Mus musculus Pdlim1 (PDZ and LIM domain protein 1) (entries 1 to 229 of 459)

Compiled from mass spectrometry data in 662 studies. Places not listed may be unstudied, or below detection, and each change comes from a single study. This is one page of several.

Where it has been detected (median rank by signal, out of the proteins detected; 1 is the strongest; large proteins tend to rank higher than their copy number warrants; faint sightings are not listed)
- pancreatic cancer organoids [rank 78 of 5100 (1 study)]
- podocytes [rank 99 of 7400 (1 study)]
- muscle-tendon junction [rank 91 of 3400 (1 study)]
- small mesenteric artery [rank 62 of 1100 (1 study)]
- aorta [rank 110 of 2800 (6 studies, 48 to 190)]
- middle cerebral artery [rank 72 of 1100 (1 study)]
- bEnd.3 cells [rank 170 of 5300 (2 studies, 120 to 230)]
- soleus muscle [rank 170 of 3500 (8 studies, middle half 110 to 230)]
- small cell lung cancer cells [rank 220 of 5700 (1 study)]
- thoracic aorta [rank 200 of 4400 (2 studies, 180 to 210)]
- large intestine [rank 260 of 7300 (1 study)]
- cecum [rank 200 of 4200 (1 study)]
- aortic root [rank 160 of 2400 (1 study)]
- spleen T cells [rank 190 of 3300 (1 study)]
- pluripotent stem cells [rank 280 of 7000 (1 study)]
- colonic mucus [rank 130 of 1500 (1 study)]
- aortic arch [rank 150 of 1900 (2 studies, 130 to 170)]
- iKras PDAC cells [rank 240 of 5100 (1 study)]
- liver endothelial cells [rank 240 of 4100 (1 study)]
- lung adenocarcinoma cells [rank 280 of 5500 (1 study)]
- pericytes [rank 270 of 5000 (1 study)]
- diaphragm [rank 300 of 6100 (1 study)]
- peritoneal macrophages [rank 320 of 6800 (1 study)]
- thymus [rank 380 of 7800 (3 studies, 260 to 520)]
- naive CD8+ T cells [rank 300 of 4700 (2 studies, 300 to 310)]
- small intestine [rank 350 of 6000 (2 studies, 330 to 370)]
- superior mesenteric artery [rank 230 of 2400 (1 study)]
- pancreatic cancer cells [rank 390 of 7100 (1 study)]
- hepatoma cells [rank 430 of 8600 (1 study)]
- colon enterocytes [rank 180 of 1500 (1 study)]
- renal proximal tubule cells [rank 220 of 2000 (1 study)]
- NCU10K cells [rank 300 of 3600 (1 study)]
- preCFU-E bone marrow progenitors [rank 330 of 4400 (1 study)]
- bone marrow inflammatory monocytes [rank 410 of 6700 (1 study)]
- alveolar macrophages [rank 320 of 4000 (1 study)]
- cortical thymic epithelial cells [rank 280 of 2900 (1 study)]
- Paneth cells (Mus musculus with Salmonella enterica) [rank 350 of 4600 (1 study)]
- colon crypt stem cells [rank 210 of 1600 (1 study)]
- cardiac outflow tract [rank 420 of 6200 (1 study)]
- Paneth cells [rank 360 of 4600 (1 study)]
- C2C12 cells [rank 420 of 6100 (2 studies, 330 to 520)]
- distal colon [rank 440 of 6000 (1 study)]
- tendon [rank 340 of 3600 (1 study)]
- preMegE bone marrow progenitors [rank 370 of 4200 (1 study)]
- liver sinusoidal endothelial cells [rank 470 of 6500 (1 study)]
- colon absorptive progenitor cells [rank 240 of 1600 (1 study)]
- colon epithelial cells [rank 400 of 4700 (5 studies, 230 to 900)]
- paw skin [rank 490 of 6900 (2 studies, 440 to 540)]
- intestinal crypts [rank 370 of 3800 (2 studies, 310 to 430)]
- cardiac endothelial cells [rank 290 of 2100 (1 study)]
- lens fiber cells [rank 300 of 2300 (1 study)]
- intestinal epithelial cells [rank 530 of 7300 (1 study)]
- proximal colon [rank 490 of 5900 (1 study)]
- splenic CD4+ T cells [rank 260 of 1700 (1 study)]
- flexor digitorum brevis muscle [rank 260 of 1700 (1 study)]
- colon [rank 370 of 3300 (12 studies, middle half 230 to 500)]
- Renca cells [rank 200 of 920 (1 study)]
- CD8+ T cells [rank 520 of 6500 (15 studies, middle half 380 to 800)]
- embryonic fibroblasts [rank 460 of 4800 (26 studies, middle half 250 to 720)]
- CD4+ T cells [rank 530 of 6100 (9 studies, middle half 420 to 660)]
- CGR8 cells [rank 530 of 6000 (1 study)]
- colon epithelium (Mus musculus with Citrobacter rodentium) [rank 550 of 6300 (1 study)]
- NIH-3T3 cells [rank 460 of 4300 (9 studies, middle half 340 to 480)]
- intestinal smooth muscle [rank 220 of 960 (1 study)]
- peritoneal exudate cells [rank 490 of 4700 (1 study)]
- CT26 cells [rank 340 of 2100 (1 study)]
- jejunum [rank 500 of 4500 (4 studies, 220 to 940)]
- TtT/GF cells [rank 330 of 2000 (1 study)]
- circle of Willis [rank 480 of 4000 (1 study)]
- colon secretory progenitor cells [rank 260 of 1100 (1 study)]
- cortical astrocytes [rank 640 of 6500 (1 study)]
- primary myoblasts [rank 560 of 5000 (2 studies, 320 to 810)]
- left ventricle [rank 540 of 4700 (6 studies, 480 to 860)]
- E0771 cells [rank 620 of 6000 (1 study)]
- CLU177 cells [rank 520 of 4100 (1 study)]
- intestine [rank 640 of 6000 (4 studies, 280 to 1100)]
- T cells [rank 590 of 5100 (4 studies, 270 to 620)]
- mIMCD-3 cells [rank 590 of 5100 (2 studies, 400 to 780)]
- lung [rank 590 of 5000 (22 studies, middle half 430 to 770)]
- MPC3 cells [rank 430 of 2500 (1 study)]
- tenocytes [rank 690 of 6200 (1 study)]
- peritoneal mast cells [rank 610 of 4700 (1 study)]
- small intestine epithelium [rank 590 of 4200 (2 studies, 420 to 750)]
- neuroblastoma tumor [rank 820 of 8200 (2 studies, 680 to 960)]
- lung fibroblasts [rank 770 of 7100 (1 study)]
- LLC cells [rank 680 of 5500 (1 study)]
- Pfa1 embryonic fibroblasts [rank 410 of 1900 (1 study)]
- heart left ventricle [rank 480 of 2500 (8 studies, middle half 430 to 1200)]
- trachea [rank 350 of 1300 (1 study)]
- sublingual gland [rank 600 of 3900 (1 study)]
- ileum (Mus musculus with Schistosoma mansoni) [rank 320 of 1100 (1 study)]
- KP-1 cells [rank 590 of 3600 (1 study)]
- spleen [rank 780 of 6300 (12 studies, middle half 590 to 820)]
- colon (Mus musculus with Citrobacter rodentium) [rank 680 of 4700 (1 study)]
- intestinal villus [rank 320 of 1000 (1 study)]
- gonadal adipose tissue [rank 800 of 6400 (1 study)]
- lung tumor [rank 700 of 5000 (2 studies, 560 to 840)]
- bone marrow monocytes [rank 640 of 4100 (1 study)]
- intestinal organoids [rank 680 of 4600 (3 studies, 220 to 1000)]
- lymph node fibroblastic reticular cells [rank 530 of 2800 (1 study)]
- naive CD4+ T cells [rank 590 of 3500 (4 studies, 280 to 680)]
- right ventricle [rank 700 of 4800 (4 studies, 480 to 990)]
- stomach [rank 890 of 7700 (3 studies, 890 to 920)]
- granulosa cells [rank 580 of 3200 (1 study)]
- primary hepatocytes [rank 720 of 4900 (2 studies, 430 to 1000)]
- Pfa1 cells [rank 670 of 4100 (1 study)]
- muscle stem cells [rank 800 of 5900 (2 studies, 520 to 1100)]
- bone marrow pro/pre-B cells [rank 680 of 4200 (1 study)]
- natural killer cells [rank 710 of 4600 (2 studies, 670 to 750)]
- plantaris muscle [rank 180 of 300 (1 study)]
- fibroblasts [rank 860 of 6400 (2 studies, 580 to 1100)]
- cytotoxic T cells [rank 880 of 6600 (5 studies, 770 to 920)]
- cardiomyocytes [rank 690 of 3900 (2 studies, 630 to 750)]
- ileum [rank 440 of 1600 (3 studies, 330 to 470)]
- heart [rank 640 of 3400 (37 studies, middle half 510 to 770)]
- femur [rank 870 of 6200 (1 study)]
- tear fluid [rank 410 of 1300 (2 studies, 300 to 510)]
- cornea (Mus musculus with Homo sapiens) [rank 320 of 830 (1 study)]
- colon tuft cells [rank 320 of 830 (1 study)]
- C2C12 myoblasts [rank 470 of 1700 (1 study)]
- KPK cells [rank 690 of 3700 (1 study)]
- mammary tumor cells [rank 600 of 2800 (2 studies, 280 to 920)]
- subcutaneous white adipose tissue [rank 900 of 6100 (3 studies, 810 to 900)]
- late 2-cell embryo [rank 830 of 5200 (2 studies, 810 to 860)]
- embryonic stem cells [rank 820 of 5000 (25 studies, middle half 620 to 1300)]
- liver-recruited macrophages [rank 800 of 4600 (1 study)]
- ovary [rank 980 of 6900 (2 studies, 600 to 1400)]
- lens [rank 660 of 3100 (2 studies, 560 to 760)]
- pre-B cells [rank 670 of 3000 (2 studies, 570 to 770)]
- forearm bone [rank 980 of 6400 (1 study)]
- gastruloids [rank 880 of 5000 (1 study)]
- cecal submucosal edema [rank 560 of 2100 (1 study)]
- epididymal white adipose tissue [rank 870 of 4800 (5 studies, 490 to 980)]
- muscle [rank 750 of 3500 (2 studies, 650 to 860)]
- MH22a cells [rank 1000 of 6300 (1 study)]
- pelvis [rank 1000 of 6100 (1 study)]
- activated CD4+ T cells [rank 880 of 4600 (2 studies, 550 to 1200)]
- blastocyst [rank 850 of 4300 (4 studies, 430 to 1300)]
- B16-F10 cells [rank 1100 of 7400 (1 study)]
- C2C12 myotubes [rank 800 of 3700 (4 studies, 450 to 1100)]
- skeletal muscle [rank 750 of 3300 (15 studies, middle half 420 to 1100)]
- lung neutrophils [rank 810 of 3800 (1 study)]
- lineage-negative bone marrow cells [rank 840 of 4000 (1 study)]
- pancreas [rank 1100 of 7000 (3 studies, 800 to 1400)]
- alveolar type 2 cells [rank 820 of 3700 (1 study)]
- gonadal white adipocytes [rank 1200 of 7600 (1 study)]
- T-cell blasts [rank 870 of 4100 (1 study)]
- late 1-cell embryo [rank 980 of 5200 (2 studies, 870 to 1100)]
- skeletal muscle fibers [rank 560 of 1700 (2 studies, 280 to 840)]
- γδT17 cells [rank 1100 of 6100 (1 study)]
- forepaw [rank 830 of 3500 (1 study)]
- MEF cells [rank 1000 of 5100 (1 study)]
- calvarial osteoblasts [rank 980 of 4800 (1 study)]
- activated splenocytes [rank 1000 of 5000 (1 study)]
- ML-1 cells [rank 1200 of 7000 (1 study)]
- cortex [rank 1200 of 6700 (1 study)]
- blood plasma [rank 600 of 1700 (2 studies, 120 to 1100)]
- lymph node T cells [rank 1200 of 7000 (1 study)]
- pancreatic epithelial cells [rank 1100 of 5400 (1 study)]
- visceral adipose tissue [rank 1200 of 6300 (2 studies, 840 to 1500)]
- reprogrammed hepatocytes [rank 940 of 3800 (1 study)]
- submandibular gland [rank 960 of 3900 (1 study)]
- induced regulatory T cells [rank 960 of 3800 (1 study)]
- RIL-175 cells [rank 680 of 1900 (1 study)]
- cornea [rank 500 of 1000 (2 studies, 320 to 670)]
- 4-cell embryo [rank 960 of 3600 (2 studies, 920 to 1000)]
- cultured microglia [rank 1300 of 7000 (1 study)]
- Th2 cells [rank 1400 of 7200 (2 studies, 540 to 2200)]
- hepatocellular carcinoma tumor [rank 540 of 1100 (1 study)]
- gastrocnemius muscle [rank 910 of 3100 (6 studies, 610 to 1400)]
- MII oocytes [rank 1200 of 5200 (3 studies, 1100 to 1300)]
- cerebral microvessels [rank 790 of 2300 (1 study)]
- B16 cells [rank 1200 of 5600 (1 study)]
- liver [rank 1200 of 4800 (86 studies, middle half 940 to 1500)]
- calvaria [rank 1100 of 4600 (1 study)]
- spinal cord neural stem cells [rank 1200 of 5400 (1 study)]
- skin fibroblasts [rank 1200 of 5400 (1 study)]
- skin [rank 870 of 2600 (4 studies, 630 to 1300)]
- left atrium [rank 1200 of 5300 (2 studies, 690 to 1800)]
- extensor digitorum longus muscle [rank 1000 of 3400 (2 studies, 350 to 1600)]
- muscle satellite cells [rank 890 of 2700 (1 study)]
- 3T3-L1 adipocytes [rank 950 of 3000 (1 study)]
- urine [rank 780 of 2000 (1 study)]
- back skin [rank 1100 of 3600 (1 study)]
- head [rank 1300 of 5800 (1 study)]
- activated T cells [rank 850 of 2300 (1 study)]
- embryo [rank 1300 of 5400 (2 studies, 1100 to 1500)]
- hematopoietic stem cells [rank 700 of 1500 (3 studies, 470 to 880)]
- right atrium [rank 1300 of 5500 (2 studies, 730 to 1900)]
- activated B cells [rank 1600 of 7800 (2 studies, 1100 to 2100)]
- morula [rank 1000 of 3300 (3 studies, 410 to 1300)]
- heart infarct border zone [rank 980 of 2900 (1 study)]
- bone marrow [rank 1200 of 4400 (4 studies, 1100 to 1400)]
- sperm [rank 1200 of 4200 (3 studies, 740 to 1700)]
- sciatic nerve [rank 1500 of 6400 (5 studies, 960 to 2500)]
- tibialis anterior muscle [rank 830 of 2000 (3 studies, 740 to 1100)]
- heart endothelial cells [rank 540 of 820 (1 study)]
- saliva [rank 980 of 2700 (1 study)]
- oocytes and preimplantation embryos [rank 1000 of 2600 (1 study)]
- Ba/F3 cells [rank 1400 of 4900 (3 studies, 930 to 1700)]
- embryo head [rank 1700 of 7400 (1 study)]
- gonadal white adipose tissue [rank 660 of 1000 (1 study)]
- 1-cell embryo [rank 910 of 2000 (2 studies, 880 to 930)]
- midbrain [rank 1400 of 5100 (1 study)]
- 2-cell embryo [rank 870 of 1800 (2 studies, 860 to 890)]
- hepatocytes [rank 1500 of 5300 (4 studies, 420 to 1700)]
- Th17 cells [rank 1400 of 4600 (2 studies, 710 to 2100)]
- LSK hematopoietic stem and progenitor cells [rank 810 of 1500 (1 study)]
- lacrimal gland [rank 830 of 1500 (1 study)]
- mammary xenograft tumor (Homo sapiens with Mus musculus) [rank 2000 of 8100 (1 study)]
- spleen B cells [rank 1700 of 5900 (2 studies, 1300 to 2100)]
- subcutaneous adipose tissue [rank 1800 of 6200 (2 studies, 1700 to 1900)]
- nucleus pulposus [rank 1500 of 4300 (1 study)]
- reticulocytes [rank 1000 of 2000 (1 study)]
- 8-cell embryo [rank 1200 of 2400 (3 studies, 950 to 1200)]
- lung tumor-derived cells [rank 1000 of 1800 (1 study)]
- pancreatic ductal adenocarcinoma xenograft (Homo sapiens with Mus musculus) [rank 1300 of 2800 (1 study)]
- cochlea [rank 860 of 1300 (1 study)]
- astrocytes [rank 2000 of 6800 (2 studies, 1300 to 2700)]
- quadriceps muscle [rank 1400 of 3100 (3 studies, 1000 to 1400)]
- glomerulus [rank 1900 of 6200 (4 studies, 930 to 4600)]
- LM3 cells [rank 1900 of 5800 (1 study)]
- glomeruli [rank 2500 of 9700 (1 study)]
- GT1-7 cells [rank 1600 of 3700 (1 study)]
- blood progenitor cells [rank 2300 of 8300 (1 study)]
- kidney glomerulus [rank 2400 of 8800 (1 study)]
- adipose tissue [rank 2100 of 6500 (1 study)]
- prostate [rank 1500 of 3100 (2 studies, 1200 to 1800)]
- testis [rank 2100 of 5900 (7 studies, 1900 to 2300)]